Tgfbi, Transforming growth factor-beta-induced protein ig-h3 in Mus musculus [P82198]

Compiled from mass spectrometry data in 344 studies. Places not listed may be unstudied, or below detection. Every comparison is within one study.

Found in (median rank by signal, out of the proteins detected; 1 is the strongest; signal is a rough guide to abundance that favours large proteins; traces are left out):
* cornea	no. 14 of 1000 (2 studies)
* cornea (Mus musculus with Homo sapiens)	no. 25 of 830 (1 study)
* ear dermis	no. 67 of 2000 (1 study)
* tendon	no. 100 of 2300 (3 studies, 53 to 180)
* back skin dermis	no. 110 of 1900 (1 study)
* forepaw	no. 170 of 3500 (1 study)
* amniotic fluid	no. 67 of 530 (1 study)
* sciatic nerve	no. 250 of 5500 (6 studies, 64 to 450)
* jejunum	no. 280 of 5400 (3 studies, 83 to 1100)
* paw skin	no. 310 of 6900 (2 studies, 280 to 340)
* dorsal root ganglion	no. 340 of 7900 (3 studies, 230 to 1900)
* thoracic aorta	no. 410 of 7900 (1 study)
* flexor digitorum brevis muscle	no. 190 of 1700 (1 study)
* aorta	no. 300 of 3600 (5 studies, 220 to 720)
* intestinal villus	no. 160 of 1000 (1 study)
* intestinal smooth muscle	no. 160 of 960 (1 study)
* intestinal crypt (Paneth cell-enriched)	no. 160 of 1000 (1 study)
* ileum	no. 200 of 1600 (3 studies, 100 to 250)
* ascites	no. 200 of 1500 (2 studies, 170 to 230)
* saliva	no. 270 of 2700 (1 study)
* skin	no. 300 of 2600 (4 studies, 140 to 860)
* superior mesenteric artery	no. 290 of 2400 (1 study)
* ileum (Mus musculus with Schistosoma mansoni)	no. 200 of 1100 (1 study)
* peripheral nerve	no. 350 of 2900 (1 study)
* afferent mesenteric lymph	no. 120 of 330 (1 study)
* urine	no. 240 of 1300 (2 studies, 170 to 310)
* synovial fluid	no. 290 of 2000 (1 study)
* cecal submucosal edema	no. 300 of 2100 (1 study)
* cecum	no. 440 of 4200 (1 study)
* calvaria	no. 460 of 4600 (1 study)
* colon (Mus musculus with Citrobacter rodentium)	no. 470 of 4700 (1 study)
* bronchoalveolar lavage fluid	no. 320 of 1900 (2 studies, 200 to 430)
* stomach	no. 690 of 7700 (3 studies, 380 to 1000)
* ovary	no. 670 of 6900 (2 studies, 410 to 930)
* embryo head	no. 700 of 7400 (1 study)
* cerebrospinal fluid	no. 280 of 1100 (7 studies, 200 to 340)
* colon	no. 500 of 3300 (12 studies, middle half 410 to 1100)
* small mesenteric artery	no. 300 of 1100 (1 study)
* efferent mesenteric lymph	no. 180 of 350 (1 study)
* muscle	no. 560 of 3500 (2 studies, 550 to 560)
* kidney abscess (Mus musculus with Staphylococcus aureus)	no. 440 of 2100 (1 study)
* cardiac outflow tract	no. 780 of 6200 (1 study)
* middle cerebral artery	no. 320 of 1100 (1 study)
* blood serum	no. 300 of 840 (3 studies, 210 to 340)
* blood plasma	no. 280 of 760 (13 studies, middle half 230 to 320)
* large intestine	no. 880 of 7300 (1 study)
* adipose tissue	no. 840 of 6500 (1 study)
* aortic root	no. 540 of 2400 (1 study)
* aortic arch	no. 470 of 1700 (3 studies, 220 to 520)
* kidney glomerulus	no. 1100 of 8800 (1 study)
* muscle-tendon junction	no. 670 of 3400 (1 study)
* small intestine	no. 900 of 6000 (2 studies, 810 to 990)
* mammary xenograft tumor (Homo sapiens with Mus musculus)	no. 1000 of 8100 (1 study)
* intestine	no. 920 of 6000 (4 studies, 540 to 2000)
* thymus	no. 1100 of 7900 (2 studies, 1000 to 1200)
* distal colon	no. 990 of 6000 (1 study)
* pancreatic ductal adenocarcinoma xenograft (Homo sapiens with Mus musculus)	no. 680 of 2800 (1 study)
* bone marrow neutrophils	no. 860 of 4100 (2 studies, 830 to 880)
* right atrium	no. 990 of 5500 (2 studies, 630 to 1400)
* nucleus pulposus	no. 880 of 4300 (1 study)
* extensor digitorum longus muscle	no. 800 of 3400 (2 studies, 450 to 1200)
* NCU10K cells	no. 840 of 3600 (1 study)
* soleus muscle	no. 920 of 4200 (7 studies, 450 to 1400)
* heart left ventricle	no. 1000 of 5100 (2 studies)
* abscess interface (Mus musculus with Staphylococcus aureus)	no. 680 of 2200 (1 study)
* proximal colon	no. 1100 of 5900 (1 study)
* sublingual gland	no. 930 of 3900 (1 study)
* subcutaneous white adipose tissue	no. 1200 of 6100 (3 studies, 580 to 2900)
* diaphragm	no. 1300 of 6100 (1 study)
* subcutaneous adipose tissue	no. 1300 of 6200 (2 studies, 1100 to 1500)
* lung tumor	no. 1300 of 5500 (1 study)
* glomerulus	no. 1100 of 4000 (3 studies, 760 to 2300)
* pelvis	no. 1400 of 6100 (1 study)
* forearm bone	no. 1400 of 6400 (1 study)
* bone marrow monocytes	no. 1100 of 4100 (1 study)
* femur	no. 1100 of 3700 (2 studies, 520 to 1700)
* right ventricle	no. 1300 of 4900 (3 studies, 1100 to 2500)
* epididymal white adipose tissue	no. 1400 of 5500 (4 studies, 1100 to 1500)
* skeletal muscle	no. 1100 of 3300 (15 studies, middle half 860 to 1300)
* tibialis anterior muscle	no. 910 of 2400 (2 studies, 790 to 1000)
* left atrium	no. 1400 of 5300 (2 studies, 760 to 2000)
* bone marrow stromal cells	no. 540 of 800 (1 study)
* submandibular gland	no. 1200 of 3900 (1 study)
* lung	no. 1500 of 6000 (16 studies, middle half 810 to 1700)
* lung fibroblasts	no. 1700 of 7100 (1 study)
* Purkinje cells	no. 1000 of 2600 (1 study)
* gonadal white adipose tissue	no. 660 of 1000 (1 study)
* spleen	no. 1800 of 7500 (9 studies, middle half 990 to 2400)
* colon epithelial cells	no. 1800 of 6800 (3 studies, 850 to 2400)
* spinal cord	no. 1600 of 5400 (2 studies, 1500 to 1800)
* cochlea	no. 860 of 1500 (1 study)
* small intestine epithelium	no. 1500 of 4200 (2 studies, 1400 to 1500)
* gastrocnemius muscle	no. 1300 of 3400 (5 studies, 720 to 1500)
* heart	no. 1500 of 4300 (22 studies, middle half 1100 to 2200)
* cardiomyocytes	no. 1800 of 5500 (1 study)
* peritoneal macrophages	no. 2000 of 6800 (1 study)
* gonadal adipose tissue	no. 2000 of 6400 (1 study)
* blood myeloid cells	no. 1900 of 6000 (1 study)
* cultured microglia	no. 2100 of 7000 (1 study)
* back skin	no. 1500 of 3600 (1 study)
* visceral adipose tissue	no. 2100 of 6300 (2 studies, 1800 to 2300)
* triceps brachii muscle	no. 1200 of 2000 (1 study)
* gastric epithelial cells	no. 1800 of 4400 (1 study)
* cortico-hippocampal neurons	no. 1700 of 3800 (1 study)
* testis	no. 2500 of 7800 (4 studies, 2100 to 4300)
* brown adipose tissue	no. 2100 of 5300 (6 studies, 1100 to 2400)
* bone marrow-derived macrophages	no. 2300 of 6300 (5 studies, 2200 to 3600)
* quadriceps muscle	no. 1600 of 3100 (3 studies, 840 to 1800)
* rectus femoris muscle	no. 1500 of 2700 (1 study)
* left ventricle	no. 2100 of 4900 (4 studies, 1300 to 3300)
* spinal cord macrophages	no. 2800 of 8400 (1 study)
* circle of Willis	no. 2000 of 4000 (1 study)
* liver	no. 2300 of 5700 (51 studies, middle half 1800 to 3100)
* bone marrow inflammatory monocytes	no. 2600 of 6700 (1 study)
* neuroblastoma tumor	no. 2900 of 8200 (2 studies, 2400 to 3400)
* kidney	no. 2500 of 5800 (19 studies, middle half 1500 to 2800)
* tail tendon	no. 1600 of 2300 (1 study)
* colon epithelium (Mus musculus with Citrobacter rodentium)	no. 2700 of 6300 (1 study)
* Hoxb8-FL cells	no. 1800 of 2600 (1 study)
* pancreatic islets	no. 2500 of 5100 (2 studies, 1100 to 3900)
* bone marrow	no. 2800 of 6200 (3 studies, 1000 to 3700)
* splenic red pulp macrophages	no. 2900 of 6400 (1 study)
* heart infarct border zone	no. 2000 of 2900 (1 study)
* J774A.1 cells	no. 2800 of 5900 (1 study)
* tenocytes	no. 2900 of 6200 (1 study)
* lung neutrophils	no. 2400 of 4000 (2 studies, 2000 to 2700)
* Hoxb8-derived neutrophils	no. 2400 of 3900 (1 study)
* glomeruli	no. 3800 of 9700 (1 study)
* MIN6 cells	no. 3500 of 8300 (1 study)
* pancreas	no. 3400 of 7400 (2 studies, 2900 to 3800)
* liver-recruited macrophages	no. 2800 of 4600 (1 study)
* gonadal white adipocytes	no. 3700 of 7600 (1 study)
* peritoneal exudate cells	no. 2900 of 4700 (1 study)
* brain	no. 3200 of 5900 (5 studies, 2200 to 4200)
* immortalized macrophages	no. 3000 of 4900 (1 study)
* immortalized bone marrow-derived macrophages	no. 3000 of 4900 (1 study)
* hippocampus	no. 3400 of 6000 (3 studies, 3000 to 5800)
* kidney tubules	no. 3400 of 5600 (1 study)
* MutuDC cells	no. 3700 of 6400 (1 study)
* spermatocytes	no. 3900 of 7000 (1 study)
* Th17 cells	no. 3700 of 6000 (1 study)
* CD4+ T cells	no. 4200 of 7400 (3 studies, 1900 to 4500)
* skin fibroblasts	no. 3700 of 5400 (1 study)
* somites	no. 4400 of 7800 (1 study)
* cerebral cortex	no. 4200 of 6800 (1 study)
* intestinal epithelial cells	no. 4800 of 7300 (1 study)
* anterior presomitic mesoderm	no. 5200 of 7800 (1 study)
* posterior presomitic mesoderm	no. 5300 of 7800 (1 study)

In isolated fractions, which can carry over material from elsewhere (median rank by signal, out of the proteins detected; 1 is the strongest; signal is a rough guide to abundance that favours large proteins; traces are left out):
* tail tendon, soluble fraction	no. 38 of 2600 (1 study)
* pancreas, extracellular matrix-enriched fraction	no. 35 of 1200 (1 study)
* tail tendon, high salt/SDS extract	no. 38 of 1100 (1 study)
* C2C12 cells, extracellular vesicles	no. 29 of 540 (1 study)
* HEp3 xenograft tumor, extracellular matrix (Homo sapiens with Mus musculus)	no. 17 of 180 (1 study)
* bone marrow-derived macrophages, extracellular vesicles	no. 46 of 830 (1 study)
* liver, decellularized extracellular matrix	no. 18 of 87 (1 study)
* MC3T3-E1 cells, matrix vesicles	no. 84 of 1600 (1 study)
* 9091 pancreatic cancer cells, culture medium	no. 140 of 2700 (1 study)
* pancreas, extracellular matrix	no. 38 of 200 (1 study)
* SCLC cells, extracellular vesicles	no. 130 of 2300 (1 study)
* liver, extracellular matrix	no. 160 of 2800 (1 study)
* mouse embryonic fibroblasts, extracellular vesicles	no. 50 of 280 (1 study)
* adipocytes, extracellular vesicles	no. 130 of 1800 (1 study)
* small intestine, extracellular vesicles	no. 120 of 900 (1 study)
* prostate dorsolateral lobe, extracellular matrix	no. 140 of 1200 (1 study)
* astrocytes, culture medium	no. 260 of 3400 (1 study)
* MC3T3-E1 osteoblasts, extracellular vesicles	no. 120 of 650 (1 study)
* urinary bladder, integral membranes	no. 200 of 1800 (1 study)
* T cells, extracellular vesicles	no. 150 of 620 (1 study)
* heart, decellularized extracellular matrix	no. 310 of 2600 (1 study)
* blood plasma, extracellular vesicles	no. 250 of 1700 (2 studies, 170 to 340)
* dermal fibroblasts, culture medium	no. 240 of 1100 (2 studies, 130 to 350)
* skeletal muscle, insoluble fraction	no. 370 of 1800 (1 study)
* bone marrow neutrophils, neutrophil extracellular traps (Mus musculus with SFTS virus)	no. 570 of 4200 (1 study)
* intestine, integral membranes	no. 470 of 1900 (1 study)
* gonadal white adipocytes, culture medium	no. 900 of 6900 (1 study)
* lung, nuclear extract	no. 1100 of 7400 (1 study)
* kidney, nuclear extract	no. 1100 of 7200 (1 study)
* heart, membranes	no. 1000 of 4900 (1 study)
* lung, extracellular vesicles	no. 790 of 2600 (1 study)
* bone marrow, membranes	no. 1400 of 8500 (1 study)
* heart left ventricle, soluble fraction	no. 1400 of 5500 (1 study)
* liver, nuclear extract	no. 1700 of 6500 (1 study)

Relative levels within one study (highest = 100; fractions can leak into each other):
* right atrium 100, left atrium 64, right ventricle 33, left ventricle 28
* kidney 100, liver 88, brain 26
* tendon 100, muscle-tendon junction 13, skeletal muscle 5
* cultured microglia 100, microglia 8, BV-2 cells 4
* kidney 100, liver 95, brain 38
* stomach 100, large intestine 72, subcutaneous white adipose tissue 52, small intestine 49, down to brain 3
* sciatic nerve 100, paw skin 97, dorsal root ganglion 83, dorsal spinal cord 5
* septum 100, cerebellum 33, tectum 32, olfactory bulb 22, down to striatum 15

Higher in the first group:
* high-fat diet vs normal chow diet, in aorta arch of adult male Ldlr-/- mice: 1.7x (n=5)
* high-fat diet vs regular chow diet, 6 months, in aorta of Ldlr-deficient mice: 2.6x (n=4)
* TLR9 ligand added vs none, in wild-type B cells stimulated with anti-IgM and anti-CD40, in splenic CD23+ B cells from mice, purified and stimulated in vitro: 2x (n=4)
* TLR9 ligand added vs none, in Rock1 knockout B cells stimulated with anti-IgM and anti-CD40, in splenic CD23+ B cells from mice, purified and stimulated in vitro: 1.9x (n=4)
* malaria-associated ARDS at 7 days post-infection vs uninfected control, in TCA/acetone-precipitated serum of adult male DBA/2 mice: 1.8x (n=4)
* malaria-associated ARDS at 9 days post-infection vs uninfected control, in TCA/acetone-precipitated serum of adult male DBA/2 mice: 2.9x (n=4)
* H. pylori gavage (4 weeks) vs water gavage, in serum of mice: 2x (n=6)
* M1 polarisation vs M0, wild-type macrophages, in conditioned medium (secretome) of cultured wild-type mouse bone marrow-derived macrophages: 2.8x (n=4)
* M1 polarisation vs M0, c-Rel knockout macrophages, in conditioned medium (secretome) of cultured c-Rel knockout mouse bone marrow-derived macrophages: 4.1x (n=4)
* carbon black (162 µg, day 1) vs vehicle control, in bronchoalveolar lavage fluid of mice after intratracheal instillation: quantified only in carbon black day 1 (n=3)
* LPS (48 h) vs unchallenged, wild type mice, in bronchoalveolar lavage fluid of mice: 3.5x
* LPS (48 h) vs unchallenged, mannose receptor knockout mice, in bronchoalveolar lavage fluid of mice: 3.3x
* A30P alpha-synuclein transgenic vs wild type, at 18 months of age, in cerebrospinal fluid of mice: 2.2x (n=6)
* neonatal vs normal-hearing adult, in cochleae of male BALB/c mice vs cochleae of adult male BALB/c mice: quantified only in Neonate (n=3)
* C. rodentium-attached vs non-attached cells, wild-type infection at 6 dpi, in EpCAM+ colonic epithelial cells sorted from distal colon of C57BL/6 mice: 1.9x (n=3)
* C. rodentium-attached vs non-attached cells, CRM12 infection at 6 dpi, in EpCAM+ colonic epithelial cells sorted from distal colon of C57BL/6 mice: 1.7x (n=3)
* CYLD-deficient vs wild-type, day 3 of reprogramming, in mouse embryonic fibroblasts and early iPSC colonies during reprogramming with Yamanaka factors: 2.9x (n=3)
* CYLD-deficient vs wild-type, day 4 of reprogramming, in mouse embryonic fibroblasts and early iPSC colonies during reprogramming with Yamanaka factors: 2.8x (n=3)
* Fbn1 G234D/G234D homozygous mutant vs wild type, in secretome of cultured mouse dermal fibroblasts: 2.2x (n=3)
* heterozygous Chchd10 mutant knock-in vs wild type, in heart tissue of mice: 2x (n=4)
* AAV wild-type Rbm20 vs PBS, in wild-type mice, in hearts of mice: 1.9x (n=4)
* Rbm20-R636Q homozygous (DCM) vs wild type, both given PBS, in hearts of mice: 1.6x (n=4)
* Rbm20 P635L knock-in vs wild type, in NP-40 soluble fraction of left ventricles of 14-17 week old mice: 1.4x (n=6)
* Rbm20 R636Q knock-in vs wild type, in NP-40 soluble fraction of left ventricles of 14-17 week old mice: 1.5x (n=6)
* unilateral ureteral obstruction vs sham operation, in kidney of adult mice: quantified only in UUO (n=5)
* liver-specific Uox knockout vs control, in kidney of mice with hepatocyte-specific Uox deletion and control mice: 1.8x (n=6)
* old (20 months) vs young (3 months), in left ventricle of male C57BL/6J mice: 1.9x (n=5)
* AML1-ETO-driven vs MLL-AF9-driven leukemia, in leukemia stem cell-enriched GFP+Kit+ bone marrow cells from mice transplanted with LSK cells transduced with an oncogene: quantified only in AML1-ETO (n=4)
* Slc6a6 (TauT) knockout vs wild type, in Lin-negative leukemia stem cells sorted from spleens of leukemic mice: 3.9x (n=5)
* SEKI melanoma xenograft cachexia vs tumour-free controls, females, in liver of BALB/c nude mice: 1.4x (n=2)
* CCl4 vs olive oil control, in liver of male C57BL/6 mice: 1.4x (n=3)
* hepatocyte Tsc1 knockout vs wild type, in livers of adult female mice after 24 h fasting: 1.3x (n=4)
* hepatocyte Tsc1 knockout with RagA GTP vs wild type, in livers of adult female mice after 24 h fasting: 1.9x (n=4)
* advanced NASH (fibrotic) vs normal, in liver of mice: 3.8x (n=8)
* hepatocyte-specific Atg7 knockout vs control, in cytoplasmic fraction of livers from 3-month-old C57BL/6 mice: 3.7x
* hepatocyte Atg7 knockout with p62 S351A vs control, in cytoplasmic fraction of livers from 3-month-old C57BL/6 mice: 7.4x
* bleomycin-induced fibrosis at day 28 vs healthy day 0, in lung tissue of mice: 2.3x (n=4)
* bleomycin vs saline, in Vcan heterozygous mice, in lung tissue of mice: 7.3x (n=3)
* bleomycin (21 days) vs PBS, in wild type, in lung of adult C57BL/6J mice: 1.7x (n=3)
* Neisseria OMVs (50 µg/mL, 24 h) vs PBS, in mouse macrophages in culture: 2x (n=3)
* Ba-EVs (periodontitis model) vs control EVs, in extracellular vesicles from mouse macrophage cultures: 2.9x (n=3)
* LPS (100 ng/ml, 24 h) vs untrained, in macrophages differentiated in culture from mouse Hoxb8 progenitors with M-CSF: 2x (n=4)
* poly(I:C) (10 µg/ml, 24 h) vs untrained, in macrophages differentiated in culture from mouse Hoxb8 progenitors with M-CSF: 2.5x (n=4)
* bafilomycin A1 vs mock, in MutuDC dendritic cell line from mouse: 11x (n=3)
* cerulein-induced acute pancreatitis vs sham, in pancreas of mice: 2.2x (n=6)
* Pkp2 conditional knockout vs control, in right ventricle of mice: 1.3x (n=5)
* old (20 months) vs young (3 months), in right ventricle of male C57BL/6J mice: 1.8x (n=5)
* old vs young, in back skin of mice: 1.5x (n=4)
* smooth muscle-specific LRP1 knockout vs wild type, in superior mesenteric artery of 14-week-old mice: 2.1x (n=4)
* corneal abrasion (18 h) vs basal, in Pax6+/- mutant mice, in tears of adult female mice: quantified only in Female mutant abraded (n=5)
* corneal abrasion (18 h) vs basal, in Pax6+/+ mice, in tears of adult male mice: quantified only in Male WT abraded (n=5)
* proximal tubule megalin deletion vs Cre-negative control, before cardiac arrest and CPR, in 24 h urine collections from adult LRP2(fl/fl);apoE-Cre mice: 10x (n=2)
* old (20 months) vs young (3 months), in ventricular septum of male C57BL/6J mice: 1.8x (n=5)

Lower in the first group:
* trametinib plus nintedanib (3 days) vs untreated, in secreted proteins in concentrated culture supernatant of mouse 9091 pancreatic cancer cells: 1.9x (n=3)
* trametinib plus nintedanib (7 days) vs untreated, in secreted proteins in concentrated culture supernatant of mouse 9091 pancreatic cancer cells: 3.7x (n=3)
* day 17 vs day 15, in amniotic fluid of mouse fetuses: 2.7x (n=3)
* anti-IgM + anti-CD40 (40 h) vs naive, in B cells purified from lymph nodes of adult C57BL/6 mice: quantified only in naive (n=3)
* cold (5 °C) vs thermoneutral (30 °C), 3 weeks, in small-protein-enriched blood plasma of male C57BL/6J mice: 1.8x (n=8)
* methyl beta-cyclodextrin (6 h) vs vehicle, in membrane fraction of bone marrow cells from INR leukemic mice cultured ex vivo: 1.6x (n=3)
* Compound 27 Elovl1 inhibitor (7 days) vs vehicle, in membrane fraction of bone marrow cells from INR leukemic mice co-cultured with bone marrow endothelial cells: 2.1x (n=3)
* DSS colitis day 80 vs healthy, in decellularized extracellular matrix of colon from mice: 3.1x (n=5)
* wild-type C. rodentium-attached cells (6 dpi) vs uninfected, in EpCAM+ colonic epithelial cells sorted from distal colon of C57BL/6 mice: 1.4x (n=3)
* CRM12 C. rodentium-attached cells (6 dpi) vs uninfected, in EpCAM+ colonic epithelial cells sorted from distal colon of C57BL/6 mice: 1.3x (n=3)
* 200 nM halofuginone (5 h) vs untreated, in eIF2α S/S cells, in mouse embryonic fibroblasts with wild-type eIF2α (S/S): 1.7x (n=2)
* medium from Atg7 knockout adipocytes vs medium from wild type adipocytes, both on high-fat diet, in medium conditioned for 24 h by gonadal white adipose tissue adipocytes from high-fat-diet-fed mice: 2x (n=4)
* LPS (6 h) vs untreated, in immortalized mouse macrophages (wild type): 7.6x (n=3)
* LPS (24 h) vs untreated, in immortalized mouse macrophages (wild type): 6.4x (n=3)
* LPS (6 h) vs untreated, in MARCKS knockout cells, in immortalized mouse macrophages with CRISPR MARCKS knockout: 4.2x (n=3)
* LPS (24 h) vs untreated, in MARCKS knockout cells, in immortalized mouse macrophages with CRISPR MARCKS knockout: 4.2x (n=3)
* wild-type Citrobacter rodentium infection vs uninfected, in intestinal epithelial cells isolated from the colon of mice: 1.8x (n=2)
* Coxiella burnetii infection vs uninfected, in extracellular vesicles from J774 mouse macrophage cultures: 3.4x
* 4 weeks vs 1 week of age, in kidney of C57BL/6J mice: 2.8x (n=10)
* lanifibranor (30 mg/kg, 21 days) vs vehicle, in liver of female Lal-/- (lysosomal acid lipase-deficient) mice: 2x (n=4)
* Adh5 knockout vs wild type, both bleomycin-treated, in lung of adult C57BL/6J mice: 1.4x (n=3)
* day 21 vs day 7 of osteogenic differentiation, in matrix vesicles isolated from extracellular matrix of MC3T3-E1 mouse osteoblast cultures: 2.5x (n=3)
* CpG vs mock, in MutuDC dendritic cell line from mouse: quantified only in mock (n=3)
* BB94 vs DMSO, in conditioned medium of cultured pancreatic cancer cells derived from KPCP mouse tumors: 1.7x (n=3)

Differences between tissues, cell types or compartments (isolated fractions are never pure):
* MoVes vs small EVs, in extracellular vesicles from mouse 4T1 breast cancer cells: 4.1x lower (n=3)
* FnBPA5-positive vs FnBPA5-negative regions, in Salmonella-infected cecal mucosa of adult C57BL/6 mice, laser-capture microdissected, day 3 after infection: 3.5x higher (n=4)
* dorsal spinal cord vs dorsal root ganglia, in Mus musculus: 15x lower (n=6)
* kidney vs brain, in Mus musculus: 3.8x higher (n=2)
* kidney vs brain, in Mus musculus: 2.6x higher (n=2)
* kidney vs liver, ZT4, in Mus musculus nuclear extract: 1.9x higher (n=3)
* kidney vs liver, ZT7, in Mus musculus nuclear extract: 1.8x higher (n=3)
* abscess vs cortex, 4 days post infection, in Mus musculus: 11x higher (n=3)
* left atrium vs left ventricle, in heart tissue of mice: 2.3x higher (n=3)
* liver vs brain, in Mus musculus: 3.4x higher (n=2)
* liver vs brain, in Mus musculus: 2.5x higher (n=2)
* lung vs liver, ZT7, in Mus musculus nuclear extract: 2x higher (n=3)
* lung vs liver, ZT10, in Mus musculus nuclear extract: 4.8x higher (n=3)
* right atrium vs right ventricle, in heart tissue of mice: 3x higher (n=3)
* epithelial cell-enriched fraction vs whole jejunum tissue, in Mus musculus: 10x lower (n=9)
* tendon vs central muscle, in soleus muscle of mice, dissected into parts: 18x higher (n=4)
* tendon vs muscle-tendon junction, in soleus muscle of mice, dissected into parts: 6.7x higher (n=4)